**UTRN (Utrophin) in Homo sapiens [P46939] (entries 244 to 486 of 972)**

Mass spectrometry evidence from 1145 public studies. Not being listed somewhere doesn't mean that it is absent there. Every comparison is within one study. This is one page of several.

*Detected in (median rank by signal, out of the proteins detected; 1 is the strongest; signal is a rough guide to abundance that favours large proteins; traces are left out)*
low-density neutrophils	rank 790 of 3200 (1 study)
skeletal muscle	rank 780 of 3200 (7 studies, 35 to 3100)
ERα-CALUX cells	rank 950 of 4700 (1 study)
colon mucosa	rank 850 of 3700 (4 studies, 660 to 1300)
skull	rank 900 of 4200 (2 studies, 620 to 1200)
dermal fibroblasts	rank 1000 of 5300 (10 studies, middle half 820 to 1300)
umbilical artery	rank 310 of 500 (1 study)
A549 cells (Homo sapiens with Severe acute respiratory syndrome coronavirus 2)	rank 1100 of 6000 (2 studies, 610 to 1600)
ovarian tumor	rank 1200 of 7300 (3 studies, 1200 to 1600)
HEK293 Flp-In cells	rank 1300 of 8400 (1 study)
blood platelets	rank 730 of 2600 (4 studies, 57 to 1300)
thoracic aorta	rank 1200 of 6800 (1 study)
TEX cells	rank 1200 of 6800 (1 study)
mesenchymal stem cells	rank 1000 of 4800 (4 studies, 100 to 1600)
mammary epithelial and breast cancer cell lines	rank 960 of 4300 (1 study)
small airway	rank 750 of 2600 (1 study)
ML-2 cells	rank 1100 of 5800 (1 study)
SQ20B cells	rank 850 of 3200 (1 study)
thyroid	rank 660 of 1900 (3 studies, 220 to 1200)
A549 cells (Homo sapiens with Influenza A virus)	rank 1300 of 7100 (4 studies, 410 to 2200)
SK-HEP-1 cells	rank 900 of 3600 (1 study)
UPMM2 cells	rank 820 of 3000 (1 study)
metastatic tumor	rank 690 of 2100 (1 study)
paraganglioma	rank 890 of 3500 (1 study)
OVCAR-8 cells	rank 1200 of 6000 (1 study)
iPSC-derived neural cells	rank 1400 of 8300 (1 study)
glioblastoma cells	rank 1200 of 6400 (5 studies, 140 to 1900)
T24 cells	rank 1400 of 7700 (2 studies, 530 to 2200)
kidney	rank 980 of 3900 (5 studies, 540 to 2300)
placental villi (Homo sapiens with Zika virus)	rank 890 of 3200 (1 study)
gingival fibroblasts (Homo sapiens with Human alphaherpesvirus 1)	rank 1100 of 5200 (1 study)
epithelium overlying fibroblastic foci	rank 790 of 2500 (1 study)
PANC-1 and stellate cell co-culture	rank 710 of 2000 (1 study)
iPSC-derived astrocytes	rank 1300 of 6800 (4 studies, 450 to 2900)
aortic endothelial cells	rank 1200 of 6100 (2 studies, 510 to 2000)
prostate tumor orthograft (Homo sapiens with Mus musculus)	rank 860 of 3000 (1 study)
placental villi	rank 900 of 3200 (1 study)
pancreatic cancer cells	rank 1300 of 6300 (3 studies, 1200 to 3300)
HaCaT cells	rank 1400 of 7100 (4 studies, 1100 to 3200)
anterior lens capsule	rank 1200 of 5500 (1 study)
LN-229 cells	rank 530 of 1100 (1 study)
H226 cells	rank 910 of 3100 (1 study)
C-28/I2 cells	rank 1000 of 3800 (1 study)
prostate cancer organoids	rank 1400 of 7100 (1 study)
bone marrow stromal cells	rank 870 of 2800 (2 studies, 820 to 910)
MelJuSo cells	rank 1200 of 5000 (2 studies, 350 to 2000)
UPMM3 cells	rank 930 of 3200 (1 study)
143B cells	rank 1100 of 4500 (1 study)
gastric cancer cell lines	rank 1400 of 7500 (1 study)
induced pluripotent stem cells	rank 1400 of 7300 (17 studies, middle half 1100 to 2600)
SK-OV-3 cells	rank 1100 of 4400 (4 studies, 880 to 1500)
ovarian carcinoma	rank 1100 of 4400 (1 study)
HepG2 cells	rank 1300 of 5800 (21 studies, middle half 520 to 1800)
SCC13 cells	rank 1100 of 4400 (1 study)
T47D cells	rank 1200 of 5200 (6 studies, 380 to 2600)
sural nerve	rank 510 of 920 (1 study)
A1847 cells	rank 1100 of 4400 (1 study)
head and neck squamous cell carcinoma tumor	rank 1600 of 9200 (1 study)
meninges	rank 930 of 3100 (1 study)
white matter	rank 1200 of 5200 (2 studies, 750 to 1700)
prostate	rank 1100 of 4700 (2 studies, 490 to 1800)
MDA-MB-468 cells	rank 1300 of 6200 (4 studies, 690 to 2300)
alveoli	rank 630 of 1400 (1 study)
cultured cancer cells	rank 1600 of 8300 (1 study)
PL-21 cells	rank 1300 of 5700 (1 study)
HaCaT cells (Homo sapiens with Human alphaherpesvirus 1)	rank 1300 of 5800 (1 study)
HUVEC	rank 1400 of 6300 (6 studies, 390 to 2000)
heart	rank 1000 of 3500 (4 studies, 620 to 1900)
EBC-1 cells	rank 1400 of 7100 (1 study)
myospheres	rank 850 of 2500 (1 study)
ARPE-19 cells	rank 1400 of 6600 (2 studies, 110 to 2700)
glioma stem cells	rank 1400 of 7000 (3 studies, 590 to 2000)
LS180 cells	rank 1800 of 11000 (1 study)
macrophages	rank 1000 of 3600 (2 studies, 1000 to 1100)
peripheral blood mononuclear cells	rank 1400 of 6100 (4 studies, 83 to 3400)
SiHa cells (Homo sapiens with Human papillomavirus type 16)	rank 1100 of 3900 (1 study)
skeletal muscle myotubes	rank 1000 of 3400 (2 studies, 220 to 1800)
ACHN cells	rank 1000 of 3400 (1 study)
HL-60 cells	rank 1300 of 5400 (3 studies, 440 to 2600)
MDA-MB-231 cells	rank 1200 of 4700 (35 studies, middle half 560 to 1900)
umbilical vein endothelial cells	rank 1100 of 4100 (6 studies, 290 to 2200)
OV81.2 cells	rank 1500 of 7200 (1 study)
SNU-387 cells	rank 1400 of 6300 (2 studies, 780 to 2100)
SKOV3-IP1 cells	rank 1400 of 6300 (1 study)
HK-2 cells (Homo sapiens with Severe acute respiratory syndrome coronavirus 2)	rank 1200 of 4300 (1 study)
EA.hy926 cells	rank 1600 of 7900 (2 studies, 1300 to 1900)
A549 cells	rank 1400 of 6400 (25 studies, middle half 950 to 2700)
Calu-3 cells (Homo sapiens with Severe acute respiratory syndrome coronavirus 2)	rank 1600 of 7400 (4 studies, 530 to 2900)
U2OS cells	rank 1300 of 5400 (17 studies, middle half 380 to 2000)
patient-derived tumoroids	rank 1500 of 6600 (1 study)
TT cells	rank 1600 of 8100 (1 study)
colon submucosa/wall	rank 1000 of 3000 (1 study)
femoral artery	rank 1100 of 3600 (1 study)
adrenal gland	rank 1500 of 6300 (3 studies, 800 to 1700)
exocrine pancreas	rank 1400 of 5800 (2 studies, 1100 to 1700)
Caki-1 cells	rank 1100 of 3400 (1 study)
lung endothelial cells	rank 1700 of 8500 (1 study)
myoblasts (Homo sapiens with Zika virus)	rank 1100 of 3300 (1 study)
NP/inner annulus fibrosus	rank 600 of 990 (1 study)
colon	rank 1300 of 4400 (6 studies, 660 to 1900)
kidney endothelial cells	rank 1800 of 8500 (1 study)
RD cells	rank 1700 of 7700 (2 studies, 1300 to 2100)
intestinal epithelial cell monolayers	rank 1400 of 5500 (1 study)
stem cell-derived cardiomyocyte aggregates	rank 1200 of 4000 (1 study)
VL-17A cells	rank 1500 of 6100 (1 study)
enteroids	rank 1500 of 6300 (1 study)
myoblasts	rank 1100 of 3400 (1 study)
hCMEC/D3 cells	rank 1400 of 5500 (2 studies, 950 to 1900)
endometrium	rank 1200 of 4000 (1 study)
NCI-H1650 cells	rank 1100 of 3300 (1 study)
blood neutrophils	rank 1200 of 3800 (7 studies, 170 to 2800)
RH36 cells	rank 1300 of 4300 (1 study)
pancreatic islets	rank 1300 of 4700 (3 studies, 220 to 2200)
U-87 MG cells	rank 1400 of 5200 (4 studies, 74 to 1900)
adipose-derived stem cells	rank 1100 of 3100 (1 study)
blood serum	rank 710 of 1300 (1 study)
HMy2.C1R cells	rank 1700 of 7700 (1 study)
breast cell lines	rank 950 of 2300 (1 study)
HUVEC-CS cells	rank 1500 of 5900 (1 study)
carotid artery	rank 920 of 2200 (1 study)
MDA-MB-435 cells	rank 890 of 2000 (1 study)
MM.1S cells	rank 1700 of 7000 (3 studies, 1300 to 3800)
RS4;11 cells	rank 1500 of 5800 (1 study)
metastatic pancreatic ductal adenocarcinoma tumor	rank 1700 of 7000 (1 study)
left ventricle	rank 1400 of 5000 (5 studies, 660 to 2800)
endothelial colony forming cells	rank 1800 of 8300 (1 study)
Huh7 cells	rank 1700 of 7200 (11 studies, middle half 550 to 2000)
liver endothelial cells	rank 1800 of 8400 (1 study)
pancreatic tumor epithelium	rank 1100 of 3200 (1 study)
low-grade serous ovarian carcinoma cell lines	rank 1500 of 5500 (1 study)
HFF-1 cells	rank 1400 of 4700 (4 studies, 340 to 2000)
blood outgrowth endothelial cells	rank 1900 of 8300 (1 study)
temporal artery	rank 1300 of 4200 (1 study)
left atrial appendage	rank 960 of 2200 (1 study)
cardiac endothelial cells	rank 1900 of 8400 (1 study)
UM-UC-3 cells	rank 1300 of 4100 (2 studies, 1000 to 1600)
Flp-In T-REx 293 cells	rank 1900 of 8300 (1 study)
colorectal cancer organoids	rank 1600 of 6200 (3 studies, 540 to 2700)
OCI-AML5 cells	rank 1600 of 5900 (1 study)
KYSE-270 cells	rank 1900 of 8300 (1 study)
Caki-2 cells	rank 1200 of 3300 (1 study)
monocyte-derived macrophages	rank 1500 of 5000 (8 studies, middle half 1300 to 1900)
AGS cells	rank 1500 of 5300 (3 studies, 1400 to 1800)
podocytes	rank 1100 of 2700 (2 studies, 960 to 1200)
brain endothelial cells	rank 2000 of 8500 (1 study)
SIG-M5 cells	rank 1600 of 5800 (1 study)
NCI-H292 cells	rank 1600 of 6000 (1 study)
Calu-3 cells	rank 1800 of 7400 (2 studies, 850 to 2800)
SU-DIPGXIII cells	rank 1100 of 2600 (1 study)
soleus muscle	rank 1500 of 4700 (2 studies, 960 to 2000)
OECM-1 cells	rank 1800 of 6700 (1 study)
ileum	rank 1300 of 3500 (1 study)
IGROV1 cells	rank 1600 of 5200 (1 study)
trophectoderm stem cells	rank 1200 of 3000 (1 study)
HAP1 cells	rank 1800 of 7100 (11 studies, middle half 1600 to 3100)
glioblastoma tumor	rank 1200 of 3100 (1 study)
cholangiocytes	rank 1900 of 7500 (1 study)
lung tumor	rank 1500 of 4700 (5 studies, 360 to 2500)
nasal epithelium ALI culture	rank 1500 of 4300 (1 study)
skin tumor	rank 1800 of 6500 (1 study)
H1299 cells	rank 1900 of 7300 (3 studies, 1700 to 2300)
iPSC-derived cardiomyocytes	rank 1500 of 4600 (8 studies, middle half 820 to 1900)
kidney organoids	rank 1400 of 3800 (2 studies, 1400 to 1500)
occipital artery	rank 1500 of 4200 (1 study)
RC-K8 cells	rank 2000 of 7800 (1 study)
iPSC-derived microglia	rank 1900 of 6700 (2 studies, 750 to 3000)
UPMD2 cells	rank 1300 of 3200 (1 study)
nasal epithelium ALI culture (Homo sapiens with Severe acute respiratory syndrome coronavirus 2)	rank 1500 of 4300 (1 study)
iPSC-derived podocytes	rank 1300 of 3400 (1 study)
BT12 cells	rank 1100 of 2400 (1 study)
brain	rank 1700 of 5100 (3 studies, 1400 to 2200)
iPS cells	rank 1400 of 3800 (4 studies, 1200 to 2400)
olfactory neuroepithelial cells	rank 1300 of 2900 (1 study)
OCI-AML3 cells	rank 1500 of 4300 (3 studies, 1100 to 2100)
HT-29 cells	rank 2000 of 7500 (5 studies, 550 to 4200)
epithelial cells	rank 1300 of 2900 (1 study)
alveolar type 2 epithelial cells	rank 1200 of 2600 (1 study)
aortic valve	rank 1500 of 3800 (1 study)
breast tumor	rank 1600 of 4400 (6 studies, 740 to 2400)
oral squamous cell carcinoma	rank 1600 of 4600 (1 study)
MOLM-13 cells	rank 2100 of 7600 (2 studies, 1100 to 3100)
NCI-H1975 cells	rank 1800 of 5500 (2 studies, 1500 to 2100)
high-grade glioma	rank 1600 of 4600 (1 study)
tumor pericytes	rank 1800 of 5600 (1 study)
stem cell-derived cerebral organoids	rank 1800 of 5600 (1 study)
UT-7 cells	rank 1900 of 5900 (1 study)
OVCAR-3 cells	rank 2300 of 8700 (2 studies, 1500 to 3100)
HFF-1 cells (Homo sapiens with Monkeypox virus)	rank 1300 of 3000 (1 study)
SKM-1 cells	rank 1900 of 6000 (1 study)
aortic smooth muscle cells	rank 1800 of 5300 (1 study)
perirhinal cortex	rank 1700 of 4900 (1 study)
HEK293T cells	rank 1900 of 5700 (36 studies, middle half 1200 to 2900)
SK-BR-3 cells	rank 1900 of 5700 (2 studies, 840 to 2900)
adipose tissue mast cells	rank 1400 of 3000 (1 study)
SGBS preadipocytes	rank 1300 of 2600 (1 study)
MCF7 cells	rank 1900 of 5600 (18 studies, middle half 970 to 2300)
coronary artery endothelial cells	rank 1600 of 3900 (4 studies, 480 to 2200)
DLD-1 cells	rank 1700 of 4600 (7 studies, 810 to 3200)
hippocampus	rank 1600 of 4200 (3 studies, 1500 to 1700)
oral squamous cell carcinoma tissue	rank 1000 of 1700 (1 study)
SK-MEL-239 cells	rank 1700 of 4700 (1 study)
CA1 region of hippocampus	rank 1900 of 5300 (1 study)
Expi293F cells	rank 1500 of 3400 (1 study)
liver	rank 1800 of 4900 (15 studies, middle half 1300 to 2400)
BLM cells	rank 2300 of 7700 (1 study)
OCI-AML2 cells	rank 1700 of 4400 (2 studies, 1600 to 1900)
RMG-1 cells	rank 1300 of 2500 (1 study)
PSN1 cells	rank 2500 of 8900 (1 study)
myotubes	rank 1600 of 3700 (2 studies, 1000 to 2100)
451Lu cells	rank 1600 of 4000 (1 study)
neural stem cells	rank 2400 of 8400 (2 studies)
HPNE cells	rank 1800 of 4900 (1 study)
DU145 cells	rank 2100 of 6200 (2 studies, 1600 to 2500)
OMM2.3 cells	rank 1500 of 3300 (1 study)
HMC3 cells	rank 2400 of 8100 (2 studies, 2100 to 2700)
THP-1 macrophages	rank 1900 of 5200 (8 studies, middle half 1200 to 2400)
ECRF24 cells	rank 1500 of 3300 (1 study)
lung adenocarcinoma cells	rank 2300 of 7100 (2 studies, 1500 to 3000)
thrombus	rank 1300 of 2300 (1 study)
ME-1 cells	rank 2000 of 5800 (1 study)
NCI-H2030 cells	rank 2000 of 5600 (2 studies, 1800 to 2300)
HEK293 cells	rank 2200 of 6600 (39 studies, middle half 1500 to 2800)
melanoma	rank 2300 of 7300 (3 studies, 500 to 3000)
olfactory mucosa	rank 1600 of 3300 (1 study)
A549-ACE2 cells (Homo sapiens with Severe acute respiratory syndrome coronavirus 2)	rank 2000 of 5700 (3 studies, 320 to 2300)
skin-derived mast cells	rank 1700 of 4100 (1 study)
peripheral blood leukemia cells	rank 2000 of 5600 (3 studies, 1700 to 2200)
NB4 cells	rank 1900 of 4900 (2 studies, 1800 to 2000)
NUGC cells	rank 1300 of 2200 (1 study)
A549-ACE2 cells	rank 2100 of 5700 (3 studies, 290 to 2300)
bile duct	rank 1900 of 4600 (1 study)
lung alveoli	rank 1100 of 1700 (1 study)
BT-474 cells	rank 2100 of 5800 (4 studies, 730 to 4200)
KG-1a cells	rank 2100 of 6000 (1 study)
WM-266-4 cells	rank 1400 of 2500 (1 study)
K562 cells	rank 2500 of 7700 (6 studies, 1100 to 3300)
trophoblast stem cells	rank 1900 of 4400 (1 study)
H441 cells	rank 2500 of 7600 (3 studies, 1100 to 2700)
trophectoderm-like cells	rank 2600 of 8600 (1 study)
bronchial epithelial cells	rank 1900 of 4600 (2 studies, 1400 to 2500)
OV231 cells	rank 2400 of 7200 (1 study)
granulosa cells	rank 1900 of 4600 (3 studies, 830 to 3300)
A549-ACE2 cells (Homo sapiens with Severe acute respiratory syndrome-related coronavirus)	rank 2200 of 5700 (1 study)